## Supermeres compared with extracellular vesicles from human DiFi colorectal cancer cells in a 3D bioreactor (1 to 257 of 771)

Conditioned medium from DiFi colorectal cancer cells grown in a hollow-fibre bioreactor was fractionated by differential ultracentrifugation. Supermeres, the smallest non-vesicular nanoparticles and the last to pellet, are compared with the extracellular vesicle pellet.

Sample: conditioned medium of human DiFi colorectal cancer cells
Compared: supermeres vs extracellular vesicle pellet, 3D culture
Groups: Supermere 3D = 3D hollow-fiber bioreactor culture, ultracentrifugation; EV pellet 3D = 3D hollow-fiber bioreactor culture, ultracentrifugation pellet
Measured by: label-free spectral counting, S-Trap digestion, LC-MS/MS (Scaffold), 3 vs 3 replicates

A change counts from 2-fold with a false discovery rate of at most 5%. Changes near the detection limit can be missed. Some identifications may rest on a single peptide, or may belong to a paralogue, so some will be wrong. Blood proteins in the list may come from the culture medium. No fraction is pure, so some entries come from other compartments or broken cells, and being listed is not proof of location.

Of 2883 proteins compared, 222 were higher and 549 lower in “Supermere 3D” than in “EV pellet 3D”.

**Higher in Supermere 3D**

| Gene | Fold change | q |
| --- | --- | --- |
| TNC | 36× | 0.03 |
| CGN | 20× | 0.01 |
| BCAM | 20× | 0.01 |
| PAM | 18× | 0.03 |
| ERAP2 | 18× | 0.004 |
| GLOD4 | 17× | 0.01 |
| PLXNB1 | 15× | 0.005 |
| GALNS | 15× | 0.04 |
| MANBA | 14× | 0.03 |
| ERAP1 | 14× | 0.004 |
| NRP1 | 14× | 0.009 |
| SEMA4D | 14× | 0.03 |
| CTSS | 14× | 0.007 |
| PTPRD | 14× | 0.005 |
| ATRN | 13× | 0.02 |
| LTBP4 | 13× | 0.03 |
| NLN | 13× | 0.007 |
| NECTIN1 | 13× | 0.02 |
| FKBP9 | 12× | 0.008 |
| DDR1 | 12× | 0.04 |
| LMNB2 | 12× | 0.02 |
| BTD | 11× | 0.05 |
| TPR | 11× | 0.01 |
| DTD1 | 11× | 0.01 |
| HARS1 | 11× | 0.05 |
| CA9 | 11× | 0.02 |
| CANX | 11× | 0.01 |
| FAH | 11× | 0.03 |
| PLXNA1 | 11× | 0.03 |
| CES1 | 10× | 0.005 |
| LMNB1 | 10× | 0.01 |
| GALNT2 | 9.7× | 0.02 |
| SOD1 | 9.6× | 0.05 |
| CADM4 | 9.4× | 0.02 |
| ST6GAL1 | 9.2× | 0.02 |
| AKR1A1 | 9.2× | 0.03 |
| SIAE | 9.1× | 0.005 |
| EPHB3 | 9.1× | 0.04 |
| CD109 | 9× | 0.05 |
| UBE2I | 9× | 0.02 |
| PSPH | 8.5× | 0.02 |
| AGA | 8.3× | 0.02 |
| PURA | 8.3× | 0.03 |
| EFNB2 | 8.2× | 0.03 |
| SGSH | 7.8× | 0.02 |
| PGM2 | 7.8× | 0.02 |
| NAXE | 7.6× | 0.03 |
| AKR1B1 | 7.6× | 0.03 |
| TIMM13 | 7.6× | 0.03 |
| ISM2 | 7.2× | 0.03 |
| SF3A3 | 7.1× | 0.04 |
| MANSC1 | 7.1× | 0.04 |
| ERBB3 | 7.1× | 0.008 |
| TMEM132A | 6.9× | 0.04 |
| TIMP1 | 6.8× | 0.04 |
| PLBD2 | 6.8× | 0.03 |
| CES2 | 6.6× | 0.04 |
| PRDX3 | 6.6× | 0.04 |
| DNASE2 | 6.6× | 0.04 |
| NUMA1 | 6.6× | 0.05 |
| NRDC | 6.3× | 0.05 |
| POFUT1 | 6.3× | 0.05 |
| DAG1 | 6.3× | 0.04 |
| QDPR | 6× | 0.05 |
| GDA | 5.9× | 0.006 |
| GPC4 | 5.8× | 0.03 |
| SEMA6A | 5.4× | 0.02 |
| AK2 | 5.4× | 0.02 |
| KRT20 | 5.2× | 0.03 |
| FUCA1 | 5.1× | 0.008 |
| PLCB3 | 5.1× | 0.007 |
| CTSB | 5× | 0.02 |
| CDH17 | 5× | 0.03 |
| PRSS8 | 4.9× | 0.03 |
| CALR | 4.9× | 0.02 |

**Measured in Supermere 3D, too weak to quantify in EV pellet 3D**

| Symbol | Replicates detected |
| --- | --- |
| PABPC4 | 3/3 |
| GNPDA2 | 3/3 |
| MAN2A1 | 3/3 |
| GALNT7 | 3/3 |
| GALM | 3/3 |
| LTBP1 | 3/3 |
| SEMA4G | 3/3 |
| GBE1 | 3/3 |
| PNPO | 3/3 |
| GALNT1 | 3/3 |
| AKR1C2 | 3/3 |
| TP53I3 | 3/3 |
| TGFBR3 | 3/3 |
| XRN2 | 3/3 |
| CLIP1 | 3/3 |
| LHPP | 3/3 |
| BLVRB | 3/3 |
| B4GAT1 | 3/3 |
| NT5DC1 | 3/3 |
| H6PD | 3/3 |
| KYAT1 | 3/3 |
| RIDA | 3/3 |
| B4GALT5 | 3/3 |
| CD55 | 3/3 |
| MYG1 | 3/3 |
| NECTIN3 | 3/3 |
| KLK1 | 3/3 |
| KLK6 | 3/3 |
| PLA2G15 | 3/3 |
| CUTA | 3/3 |

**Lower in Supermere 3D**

| Gene | Fold change | q |
| --- | --- | --- |
| CLTC | 93× | 0.0003 |
| FASN | 64× | 9e-05 |
| DHX9 | 56× | 0.002 |
| CAD | 35× | 0.006 |
| RUVBL1 | 35× | 0.003 |
| EPRS1 | 32× | 0.0005 |
| FTH1 | 31× | 0.001 |
| CCT5 | 31× | 0.0009 |
| TNPO1 | 31× | 0.003 |
| DNPEP | 29× | 0.002 |
| GFPT1 | 29× | 0.002 |
| ADSL | 29× | 0.003 |
| PSMD1 | 29× | 0.003 |
| ITGB4 | 28× | 0.001 |
| MTHFD1 | 28× | 0.0009 |
| PFKL | 25× | 0.005 |
| PSMC6 | 24× | 0.003 |
| ITGA6 | 20× | 0.002 |
| COPB2 | 19× | 0.003 |
| RPS2 | 19× | 0.003 |
| EIF4A3 | 18× | 0.01 |
| EIF2S3 | 17× | 0.004 |
| COPB1 | 17× | 0.004 |
| TNPO2 | 16× | 0.005 |
| DDX1 | 15× | 0.004 |
| HNRNPU | 14× | 0.004 |
| ADAM10 | 14× | 0.006 |
| EIF3C | 14× | 0.004 |
| PSMC3 | 14× | 0.004 |
| CKMT1A | 14× | 0.004 |
| RPS3 | 13× | 0.003 |
| VAT1 | 12× | 0.008 |
| RRM1 | 12× | 0.005 |
| RAB7A | 12× | 0.009 |
| TNPO3 | 12× | 0.01 |
| EIF3L | 12× | 0.004 |
| COPG1 | 11× | 0.003 |
| EIF3K | 11× | 0.02 |
| MYL12A | 11× | 0.004 |
| QARS1 | 11× | 0.002 |
| RPS25 | 11× | 0.01 |
| AP2B1 | 11× | 0.003 |
| CTNNB1 | 10× | 0.003 |
| GART | 10× | 0.004 |
| PALD1 | 10× | 0.02 |
| HK2 | 10× | 0.02 |
| PSMD6 | 9.9× | 0.006 |
| PRPS2 | 9.9× | 0.02 |
| HNRNPUL2 | 9.8× | 0.004 |
| SEC31A | 9.4× | 0.005 |
| ADGRE5 | 9.3× | 0.02 |
| PRMT5 | 9.3× | 0.007 |
| PSMD7 | 9.1× | 0.007 |
| ACOT7 | 9.1× | 0.006 |
| RARS1 | 9× | 0.002 |
| NIT1 | 9× | 0.02 |
| ABHD10 | 8.8× | 0.02 |
| CCT6A | 8.7× | 0.002 |
| ACLY | 8.7× | 0.002 |
| AP1G1 | 8.6× | 0.008 |
| TPP2 | 8.5× | 0.001 |
| TTLL12 | 8.3× | 0.007 |
| CCT7 | 8.1× | 0.002 |
| MUC13 | 8.1× | 0.004 |
| PSMA1 | 8× | 0.002 |
| ALDH9A1 | 7.9× | 0.007 |
| RPS15A | 7.9× | 0.01 |
| AIMP2 | 7.9× | 0.007 |
| RPS10 | 7.8× | 0.008 |
| PLOD1 | 7.8× | 0.02 |
| HNRNPA2B1 | 7.6× | 0.005 |
| CCT2 | 7.5× | 0.002 |
| TXNL1 | 7.4× | 0.03 |
| USO1 | 7.4× | 0.009 |
| AARS1 | 7.3× | 0.004 |
| SERPINH1 | 7.2× | 0.005 |

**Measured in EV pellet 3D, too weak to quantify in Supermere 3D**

| Symbol | Replicates detected |
| --- | --- |
| DYNC1H1 | 3/3 |
| MVP | 3/3 |
| GCN1 | 3/3 |
| UBR4 | 3/3 |
| PRKDC | 3/3 |
| IARS1 | 3/3 |
| PARP4 | 3/3 |
| HUWE1 | 3/3 |
| CCT3 | 3/3 |
| USP9X | 3/3 |
| RPL3 | 3/3 |
| ATP1A1 | 3/3 |
| VARS1 | 3/3 |
| RPL4 | 3/3 |
| RPS4X | 3/3 |
| CYFIP1 | 3/3 |
| RPL7A | 3/3 |
| SNRNP200 | 3/3 |
| RPS3A | 3/3 |
| ECPAS | 3/3 |
| RNF213 | 3/3 |
| SLC12A2 | 3/3 |
| GMPS | 3/3 |
| ITGB1 | 3/3 |
| RPL6 | 3/3 |
| PFKP | 3/3 |
| EIF3A | 3/3 |
| AP2A1 | 3/3 |
| LARS1 | 3/3 |
| PROM1 | 3/3 |
| DNM2 | 3/3 |
| DARS1 | 3/3 |
| OPLAH | 3/3 |
| RUVBL2 | 3/3 |
| MARS1 | 3/3 |
| PSMC4 | 3/3 |
| MACROH2A1 | 3/3 |
| NCKAP1 | 3/3 |
| EIF3E | 3/3 |
| ABCE1 | 3/3 |
| RPS6 | 3/3 |
| SLC1A5 | 3/3 |
| IGSF8 | 3/3 |
| IMPDH2 | 3/3 |
| RPL7 | 3/3 |
| ALDH16A1 | 3/3 |
| PTGFRN | 3/3 |
| PSMC2 | 3/3 |
| RPL8 | 3/3 |
| SF3B1 | 3/3 |
| GYS1 | 3/3 |
| CTPS2 | 3/3 |
| RPL5 | 3/3 |
| SDCBP | 3/3 |
| IDH2 | 3/3 |
| PLAA | 3/3 |
| PRPF8 | 3/3 |
| RPL9 | 3/3 |
| CD81 | 3/3 |
| MYO6 | 3/3 |
| XPO5 | 3/3 |
| PSMD12 | 3/3 |
| UPF1 | 3/3 |
| ATP6V1B2 | 3/3 |
| CUL4B | 3/3 |
| AP2A2 | 3/3 |
| DHX15 | 3/3 |
| RPL17 | 3/3 |
| PSMC5 | 3/3 |
| RPS8 | 3/3 |
| CD9 | 3/3 |
| MATR3 | 3/3 |
| CUL4A | 3/3 |
| MEP1A | 3/3 |
| RPS15 | 3/3 |
| RPS14 | 3/3 |

The vesicle pellet holds many large cytoplasmic assemblies that are much lower in supermeres or not detected there: clathrin, fatty acid synthase, proteasome subunits, chaperonin CCT, ribosomal proteins and vault protein. Supermeres are enriched in secreted and cell-surface glycoproteins such as tenascin, plexins, semaphorins, neuropilin-1 and LTBPs, and in lysosomal enzymes. The hypoxia-induced carbonic anhydrase 9 is also among the supermere-enriched proteins.